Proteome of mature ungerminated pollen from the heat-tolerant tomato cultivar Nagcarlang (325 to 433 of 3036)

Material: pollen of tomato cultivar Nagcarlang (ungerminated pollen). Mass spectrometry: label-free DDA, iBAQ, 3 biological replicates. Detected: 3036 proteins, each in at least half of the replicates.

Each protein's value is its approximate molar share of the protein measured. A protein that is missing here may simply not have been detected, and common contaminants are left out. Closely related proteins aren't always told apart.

rank,gene_or_accession,accession,name,matched_species,abundance (%)
325,A0A2P6TV14,A0A2P6TV14,Solyc02g082860.3.1 Isocitrate dehydrogenase,Chlorella sorokiniana,0.064
326,Solyc12g010040.2.1leucineaminopeptidaseA,Solyc12g010040.2.1leucineaminopeptidaseA,Solyc12g010040.2.1 leucine aminopeptidase A,,0.064
327,CQW23_05256,A0A2G2XH12,Solyc02g092450.3.1 Calcium-transporting ATPase (AHRD V3.3 *** A0A2G2XH12_CAPBA),Capsicum baccatum,0.064
328,L195_g011556,A0A2K3PHV4,Solyc11g005050.2.1 Mitochondrial ATP synthase subunit (AHRD V3.3 *** A0A2K3PHV4_TRIPR),Trifolium pratense,0.063
329,A0A2K3PGD6,A0A2K3PGD6,"Solyc04g051200.2.1 Alpha-1,4-glucan-protein synthase (AHRD V3.3 *** A0A2K3PGD6_TRIPR)",Trifolium pratense,0.063
330,BVC80_613g8,A0A200QX89,Solyc07g065275.1.1 NADH-ubiquinone oxidoreductase (AHRD V3.3 *** A0A200QX89_9MAGN),Macleaya cordata,0.063
331,CQW23_21356,A0A2G2VXW7,Solyc09g007940.3.1 Adenosine kinase (AHRD V3.3 *** A0A2G2VXW7_CAPBA),Capsicum baccatum,0.063
332,CTI12_AA505910,A0A2U1LC37,Solyc02g082750.4.1 Phosphoinositide phosphatase family protein (AHRD V3.3 *** A0A2U1LC37_ARTAN),Artemisia annua,0.063
333,A0A2G2YLQ5,A0A2G2YLQ5,"Solyc10g085640.1.1 Beta-fructofuranosidase, insoluble isoenzyme CWINV2 (AHRD V3.3 *** A0A2G2YLQ5_CAPAN)",Capsicum annuum,0.062
334,Solyc08g007200.4.1Vesicle-associatedprot,Solyc08g007200.4.1Vesicle-associatedprot,Solyc08g007200.4.1 Vesicle-associated protein 2.1,,0.061
335,T459_23236,A0A1U8GQ51,Solyc05g052100.3.1 Glutamate dehydrogenase (AHRD V3.3 *** A0A1U8GQ51_CAPAN),Capsicum annuum,0.061
336,T459_19248,A0A1U8FIV2,Solyc07g008370.5.1 60S ribosomal protein L7 (AHRD V3.11 *** tr,Capsicum annuum,0.061
337,CTI12_AA279590,A0A2U1ND46,Solyc02g082990.5.1 Late embryogenesis abundant protein (LEA) family protein (AHRD V3.11 *** tr,Artemisia annua,0.061
338,T459_18360,A0A1U8H236,Solyc06g083180.4.1 40S ribosomal protein S8 (AHRD V3.3 *** A0A1U8H236_CAPAN),Capsicum annuum,0.06
339,T459_04546,A0A1U8FHZ3,Solyc03g044000.1.1 60S ribosomal protein L26 (AHRD V3.3 *** A0A1U8FHZ3_CAPAN),Capsicum annuum,0.06
340,A0A2G2WKJ7,A0A2G2WKJ7,Solyc02g070650.2.1 60S ribosomal protein L18a (AHRD V3.3 *** A0A2G2WKJ7_CAPBA),Capsicum baccatum,0.06
341,Solyc11g006550.3.1urateoxidase,Solyc11g006550.3.1urateoxidase,Solyc11g006550.3.1 urate oxidase,,0.059
342,At1g22520,F4I1E5,Solyc11g027870.2.1 MICOS complex subunit Mic10-like protein (DUF543) (AHRD V3.3 *** F4I1E5_ARATH),Arabidopsis thaliana,0.059
343,GLOIN_2v1874063,U9T0K3,Solyc06g081980.1.1 Pyridoxal 5-phosphate synthase pdxS subunit (AHRD V3.3 *** U9T0K3_RHIID),Rhizophagus irregularis,0.059
344,Solyc06g066800.2.1Nucleotide-diphospho-s,Solyc06g066800.2.1Nucleotide-diphospho-s,Solyc06g066800.2.1 Nucleotide-diphospho-sugar transferases superfamily protein (AHRD V3.3 *** AT1G64980.3),,0.058
345,T459_17932,A0A1U8H3S2,Solyc06g072740.1.1 Inositol-tetrakisphosphate 1-kinase (AHRD V3.3 *** A0A1U8H3S2_CAPAN),Capsicum annuum,0.058
346,CQW23_20366,A0A2G2W8J7,Solyc01g102940.3.1 Methionine S-methyltransferase (AHRD V3.3 *** A0A2G2W8J7_CAPBA),Capsicum baccatum,0.058
347,Solyc02g087240.4.1NADHdehydrogenase[ubiq,Solyc02g087240.4.1NADHdehydrogenase[ubiq,"Solyc02g087240.4.1 NADH dehydrogenase [ubiquinone] flavoprotein 1, mitochondrial (AHRD V3.3 *** A0A2G3D9C7_CAPCH)",,0.058
348,Solyc11g011340.2.1cultivarRioGrandeELI3,Solyc11g011340.2.1cultivarRioGrandeELI3,Solyc11g011340.2.1 cultivar Rio Grande ELI3,,0.058
349,T459_10368,A0A1U8G3N2,Solyc03g115360.3.1 40S ribosomal protein S19 (AHRD V3.3 *** A0A1U8G3N2_CAPAN),Capsicum annuum,0.058
350,MQD19.19,Q9FG81,Solyc02g078500.2.1 Aluminum induced protein with YGL and LRDR motifs (AHRD V3.3 *** Q9FG81_ARATH),Arabidopsis thaliana,0.058
351,Solyc03g121070.3.1hexokinase,Solyc03g121070.3.1hexokinase,Solyc03g121070.3.1 hexokinase,,0.057
352,CTI12_AA228580,A0A2U1NU97,Solyc08g075870.3.1 S-adenosyl-L-methionine-dependent methyltransferases superfamily protein (AHRD V3.3 *** A0A2U1NU97_ARTAN),Artemisia annua,0.057
353,A0A2G2X0V7,A0A2G2X0V7,"Solyc04g079180.3.1 Succinate dehydrogenase subunit 5, mitochondrial (AHRD V3.3 *** A0A2G2X0V7_CAPBA)",Capsicum baccatum,0.057
354,Solyc01g110390.2.1NADHdehydrogenase[ubiq,Solyc01g110390.2.1NADHdehydrogenase[ubiq,Solyc01g110390.2.1 NADH dehydrogenase [ubiquinone].1,,0.057
355,A0A2G3CMP8,A0A2G3CMP8,Solyc04g071140.3.1 Serine decarboxylase (AHRD V3.3 *** A0A2G3CMP8_CAPCH),,0.057
356,L195_g011490,A0A2K3PHN5,Solyc05g006080.1.1 Oligosaccharyltransferase complex subunit OSTC-like (AHRD V3.3 *** A0A2K3PHN5_TRIPR),Trifolium pratense,0.056
357,Solyc01g022750.3.1NADHdehydrogenase[ubiq,Solyc01g022750.3.1NADHdehydrogenase[ubiq,Solyc01g022750.3.1 NADH dehydrogenase [ubiquinone].1,,0.056
358,Solyc09g091170.4.1NADHdehydrogenase[ubiq,Solyc09g091170.4.1NADHdehydrogenase[ubiq,Solyc09g091170.4.1 NADH dehydrogenase [ubiquinone].1,,0.056
359,Solyc01g111170.3.1cyclophilin,Solyc01g111170.3.1cyclophilin,Solyc01g111170.3.1 cyclophilin,,0.056
360,A0A1U8E9I6,A0A1U8E9I6,"Solyc10g078690.3.1 Outer envelope pore protein 16-3, chloroplastic/mitochondrial (AHRD V3.3 *** A0A1U8E9I6_CAPAN),Pfam:PF02466",Capsicum annuum,0.056
361,CQW23_14933,A0A2G2WKJ8,Solyc06g065830.3.1 Transmembrane 9 superfamily member (AHRD V3.3 *** A0A2G2WKJ8_CAPBA),Capsicum baccatum,0.055
362,T459_25669,A0A1U8E731,Solyc10g086460.2.1 Actin (AHRD V3.3 *** A0A1U8E731_CAPAN),Capsicum annuum,0.055
363,CTI12_AA501940,A0A2U1LCZ6,Solyc03g111230.4.1 60S ribosomal protein L17 (AHRD V3.3 *** A0A2U1LCZ6_ARTAN),Artemisia annua,0.055
364,BADH,P17202,Aminoaldehyde dehydrogenase BADH,Spinacia oleracea,0.055
365,CQW23_28991,A0A2G2VI54,Solyc12g096220.2.1 Rop guanine nucleotide exchange factor 14 (AHRD V3.3 *** A0A2G2VI54_CAPBA),Capsicum baccatum,0.054
366,CISIN_1g031715mg,C8CP48,Solyc01g007860.3.1 Ubiquitin-conjugating enzyme variant (AHRD V3.3 *** C8CP48_CITSI),Citrus sinensis,0.054
367,fumC,A0A248JQX4,Solyc09g075450.3.1 Fumarate hydratase class II (AHRD V3.3 *** A0A248JQX4_9PROT),Nitrospirillum viridazoti,0.054
368,A0A2G2ZCU2,A0A2G2ZCU2,"Solyc06g071910.3.1 3-oxoacyl-[acyl-carrier-protein] reductase, chloroplastic (AHRD V3.3 *** A0A2G2ZCU2_CAPAN),Pfam:PF13561",Capsicum annuum,0.054
369,A0A2G3BVF2,A0A2G3BVF2,Solyc01g107760.5.1 Cysteine proteinase RD21a (AHRD V3.11 *** tr,,0.054
370,T459_21699,A0A1U8DSJ1,Solyc08g068330.4.1 Aspartate aminotransferase (AHRD V3.11 *** tr,Capsicum annuum,0.053
371,T459_29844,A0A1U8EU36,Solyc11g006070.3.1 Peptidyl-prolyl cis-trans isomerase (AHRD V3.3 *** A0A1U8EU36_CAPAN),Capsicum annuum,0.053
372,Solyc01g005960.3.1RNAhelicaseDEAD1,Solyc01g005960.3.1RNAhelicaseDEAD1,Solyc01g005960.3.1 RNA helicase DEAD1,,0.053
373,T459_26353,A0A1U8FH10,Solyc10g081530.2.1 V-type proton ATPase subunit (AHRD V3.3 *** A0A1U8FH10_CAPAN),Capsicum annuum,0.053
374,A0A2G3BXD8,A0A2G3BXD8,Solyc07g005560.3.1 Eukaryotic translation initiation factor 5A (AHRD V3.3 *** A0A2G3BXD8_CAPCH),,0.052
375,A0A2G2WJF0,A0A2G2WJF0,"Solyc06g050770.3.1 Alpha-soluble NSF attachment protein (AHRD V3.3 *** A0A2G2WJF0_CAPBA),Pfam:PF14938",Capsicum baccatum,0.052
376,CTI12_AA476570,A0A2U1LMA8,Solyc03g118710.3.1 Calcium-dependent lipid-binding (CaLB domain) family protein (AHRD V3.3 *** A0A2U1LMA8_ARTAN),Artemisia annua,0.052
377,At3g22850,Q9LIL3,Solyc09g082780.3.1 Aluminum induced protein with YGL and LRDR motifs (AHRD V3.3 *** Q9LIL3_ARATH),Arabidopsis thaliana,0.052
378,CHLRE_12g520350v5,A8J5Z8,Solyc06g071000.3.1 Aldehyde dehydrogenase (AHRD V3.3 *** A8J5Z8_CHLRE),Chlamydomonas reinhardtii,0.051
379,Solyc04g082640.3.1innermembranelocalized,Solyc04g082640.3.1innermembranelocalized,Solyc04g082640.3.1 inner membrane localized protein (AHRD V3.3 *-* AT1G42960.1),,0.051
380,CTI12_AA505610,A0A2U1LCI8,Solyc03g025340.1.1 Calcium-dependent lipid-binding (CaLB domain) family protein (AHRD V3.3 *-* A0A2U1LCI8_ARTAN),Artemisia annua,0.051
381,BVC80_521g159,A0A200R9L9,Solyc10g050470.3.1 Leucine-rich repeat (AHRD V3.3 *-* A0A200R9L9_9MAGN),Macleaya cordata,0.05
382,A0A2G3DA33,A0A2G3DA33,Solyc02g094370.1.1 Exocyst subunit Exo70 family protein (AHRD V3.3 *** A0A2G3DA33_CAPCH),,0.05
383,A0A2G3B4Y1,A0A2G3B4Y1,Solyc12g096540.2.1 40S ribosomal protein S10 (AHRD V3.3 *** A0A2G3B4Y1_CAPCH),,0.05
384,L195_g000180,A0A2K3NL61,Solyc06g060080.3.1 Mitochondrial ATP synthase subunit (AHRD V3.11 *** tr,Trifolium pratense,0.049
385,Solyc05g026540.3.1transmembraneprotein(P,Solyc05g026540.3.1transmembraneprotein(P,Solyc05g026540.3.1 transmembrane protein (Protein of unknown function DUF2359%2C transmembrane) (AHRD V3.3 *** AT1G23170.2),,0.049
386,PP2A,C0L8B0,Solyc05g009600.4.1 Protein phosphatase 2A regulatory subunit A (AHRD V3.3 *** C0L8B0_BETPN),Betula pendula,0.048
387,MA16_Dca021642,A0A2I0WF00,Solyc10g081030.3.1 Nascent polypeptide-associated complex subunit alpha-like protein (AHRD V3.3 *** A0A2I0WF00_9ASPA),Dendrobium catenatum,0.048
388,T459_04818,A0A1U8FRT5,Solyc02g067930.3.1 Glycerol-3-phosphate dehydrogenase,Capsicum annuum,0.048
389,Solyc12g013860.2.1Protonpump-interactor.,Solyc12g013860.2.1Protonpump-interactor.,Solyc12g013860.2.1 Proton pump-interactor.1,,0.048
390,A0A2G3C3U1,A0A2G3C3U1,Solyc06g008680.3.1 Major pollen allergen Ole e 6 (AHRD V3.3 *** A0A2G3C3U1_CAPCH),,0.047
391,T459_26163,A0A1U8EHW1,Solyc10g083570.3.1 Fructose-bisphosphate aldolase (AHRD V3.3 *** A0A1U8EHW1_CAPAN),Capsicum annuum,0.047
392,Solyc05g046390.3.1neuronalacetylcholiner,Solyc05g046390.3.1neuronalacetylcholiner,Solyc05g046390.3.1 neuronal acetylcholine receptor subunit alpha-5 (AHRD V3.3 *** AT2G31490.1),,0.047
393,BVC80_8649g5,A0A200QBF2,Solyc06g050590.3.1 Biotin/lipoyl attachment (AHRD V3.3 *** A0A200QBF2_9MAGN),Macleaya cordata,0.047
394,A0A200QMJ3,A0A200QMJ3,Solyc07g063890.3.1 Ribosomal protein L2 (AHRD V3.11 *** tr,Macleaya cordata,0.047
395,K4BLG4,K4BLG4,Solyc03g116620.3.1 Phospholipase D (AHRD V3.3 *** K4BLG4_SOLLC),,0.047
396,Solyc12g042850.2.1lateembryogenesisabund,Solyc12g042850.2.1lateembryogenesisabund,Solyc12g042850.2.1 late embryogenesis abundant protein 2-like (AHRD V3.3 --* XP_021298725.1),,0.046
397,Q8W505,Q8W505,Solyc12g088160.3.1 Phosphoenolpyruvate carboxykinase (AHRD V3.3 *** Q8W505_SOLLC),Solanum lycopersicum,0.046
398,Q9XJ31,Q9XJ31,"Solyc01g110290.3.1 Squalene synthase (AHRD V3.3 *** Q9XJ31_SOLTU),Pfam:PF00494",Solanum lycopersicum,0.046
399,A0A2G3CIX4,A0A2G3CIX4,Solyc05g055730.4.1 Methylenetetrahydrofolate reductase (AHRD V3.3 *** A0A2G3CIX4_CAPCH),,0.046
400,CTI12_AA482110,A0A2U1LK68,Solyc05g007490.3.1 S-adenosyl-L-methionine-dependent methyltransferases superfamily protein (AHRD V3.3 *** A0A2U1LK68_ARTAN),Artemisia annua,0.046
401,Solyc06g063310.2.1ATP-dependentRNAhelica,Solyc06g063310.2.1ATP-dependentRNAhelica,Solyc06g063310.2.1 ATP-dependent RNA helicase (AHRD V3.3 *** AT4G30010.1),,0.046
402,103487678,A0A1S3B9K9,Solyc02g069300.1.1 pectinesterase inhibitor-like (AHRD V3.3 -** A0A1S3B9K9_CUCME),Cucumis melo,0.046
403,T459_13918,A0A1U8GLU9,Solyc04g011500.3.1 Actin (AHRD V3.3 *** A0A1U8GLU9_CAPAN),Capsicum annuum,0.045
404,Solyc06g074820.3.1tonoplastintrinsicprot,Solyc06g074820.3.1tonoplastintrinsicprot,Solyc06g074820.3.1 tonoplast intrinsic protein 1.1,,0.045
405,G5DW32,G5DW32,Solyc08g006510.3.1 Rossmann-fold NAD(P)-binding domain-containing protein (AHRD V3.3 *** G5DW32_SILLA),Silene latifolia,0.045
406,Solyc12g009400.2.1Pyruvatedehydrogenase.,Solyc12g009400.2.1Pyruvatedehydrogenase.,Solyc12g009400.2.1 Pyruvate dehydrogenase .1,,0.045
407,Solyc06g076020.3.1heatshockprotein70kD,Solyc06g076020.3.1heatshockprotein70kD,Solyc06g076020.3.1 heat shock protein 70 kD,,0.045
408,Solyc02g067150.5.1glycine-richproteinChr,Solyc02g067150.5.1glycine-richproteinChr,,,0.045
409,T459_02614,A0A2G3AKI6,Solyc01g088020.3.1 Protein transport protein SEC31-like protein B (AHRD V3.3 *** A0A2G3AKI6_CAPAN),Capsicum annuum,0.045
410,T459_18779,A0A2G2YZQ7,Solyc07g005940.4.1 V-type proton ATPase subunit H (AHRD V3.3 *** A0A2G2YZQ7_CAPAN),Capsicum annuum,0.044
411,GLOIN_2v1610708,A0A2P4Q047,Solyc08g080240.3.1 NADH-ubiquinone oxidoreductase (AHRD V3.3 *** A0A2P4Q047_RHIID),Rhizophagus irregularis,0.044
412,Solyc02g067740.4.1beta-galactosidase(AHR,Solyc02g067740.4.1beta-galactosidase(AHR,Solyc02g067740.4.1 beta-galactosidase (AHRD V3.3 *** AT3G27930.1),,0.044
413,LOC100284269,B6TRW8,Solyc07g064800.3.1 Dihydrolipoyllysine-residue succinyltransferase component of 2-oxoglutarate dehydrogenase complex (AHRD V3.3 *** B6TRW8_MAIZE),Zea mays,0.044
414,CQW23_20550,A0A2G2W8Z5,Solyc01g106430.3.1 Inorganic pyrophosphatase (AHRD V3.3 *** A0A2G2W8Z5_CAPBA),Capsicum baccatum,0.044
415,BVC80_8349g10,A0A200QB70,Solyc04g054980.3.1 PLAT/LH2 domain (AHRD V3.3 *** A0A200QB70_9MAGN),Macleaya cordata,0.044
416,ADH3,E9ND18,Solyc09g064370.4.1 S-(hydroxymethyl)glutathione dehydrogenase (AHRD V3.3 *** E9ND18_SOLHA),Solanum lycopersicum,0.044
417,Solyc05g055760.3.1isopentenyldiphosphate,Solyc05g055760.3.1isopentenyldiphosphate,Solyc05g055760.3.1 isopentenyl diphosphate isomerase,,0.044
418,Solyc08g065220.3.1glycinedecarboxylasep-,Solyc08g065220.3.1glycinedecarboxylasep-,Solyc08g065220.3.1 glycine decarboxylase p-protein,,0.044
419,BVC80_9023g37,A0A200QV31,Solyc02g087300.1.1 WD40 repeat (AHRD V3.3 *** A0A200QV31_9MAGN),Macleaya cordata,0.043
420,A0A1U8F1N4,A0A1U8F1N4,"Solyc05g010260.5.1 6-phosphogluconate dehydrogenase, decarboxylating (AHRD V3.11 *** tr",Capsicum annuum,0.043
421,T459_19196,A0A1U8EZ62,Solyc07g016200.3.1 Proteasome subunit beta (AHRD V3.3 *** A0A1U8EZ62_CAPAN),Capsicum annuum,0.043
422,LOC109009759,A0A2I4GPU3,Solyc12g043000.3.1 Coatomer subunit beta (AHRD V3.3 *** A0A2I4GPU3_9ROSI),Juglans regia,0.043
423,Solyc03g111310.3.1Snf1-relatedproteinkin,Solyc03g111310.3.1Snf1-relatedproteinkin,Solyc03g111310.3.1 Snf1-related protein kinase regulatory subunit gamma.1,,0.043
424,L195_g003263,A0A2K3NUS3,Solyc03g119090.3.1 Transducin/WD40 repeat protein (AHRD V3.3 *** A0A2K3NUS3_TRIPR),Trifolium pratense,0.043
425,BVC80_9083g15,A0A200PR78,Solyc05g012590.4.1 Ankyrin repeat (AHRD V3.3 *** A0A200PR78_9MAGN),Macleaya cordata,0.043
426,nuoB,A0A1V9H215,Solyc11g070030.2.1 NADH-quinone oxidoreductase subunit B (AHRD V3.3 *** A0A1V9H215_9XANT),Xanthomonas phaseoli,0.043
427,Solyc10g006290.3.1constitutiveplastid-li,Solyc10g006290.3.1constitutiveplastid-li,Solyc10g006290.3.1 constitutive plastid-lipid associated protein,,0.042
428,CQW23_00808,A0A2G2XLT1,Solyc08g075690.3.1 Acyl-CoA-binding protein (AHRD V3.3 *** A0A2G2XLT1_CAPBA),Capsicum baccatum,0.042
429,ACO,Q9FVE9,Solyc12g005860.2.1 Aconitate hydratase (AHRD V3.3 *** Q9FVE9_TOBAC),Nicotiana tabacum,0.042
430,L195_g019329,A0A2K3MZA1,Solyc01g106210.3.1 Heat shock protein 70 kDa (AHRD V3.3 *** A0A2K3MZA1_TRIPR),Trifolium pratense,0.042
431,A0A2G3CF74,A0A2G3CF74,Solyc04g008280.2.1 4-hydroxy-4-methyl-2-oxoglutarate aldolase (AHRD V3.3 *-* A0A2G3CF74_CAPCH),,0.042
432,A0A2G3B416,A0A2G3B416,Solyc12g088720.2.1 Polyadenylate-binding protein (AHRD V3.3 *** A0A2G3B416_CAPCH),,0.041
433,G5DWW7,G5DWW7,Solyc02g062600.3.1 GAMMA carbonic anhydrase (AHRD V3.3 *** G5DWW7_SILLA),Silene latifolia,0.041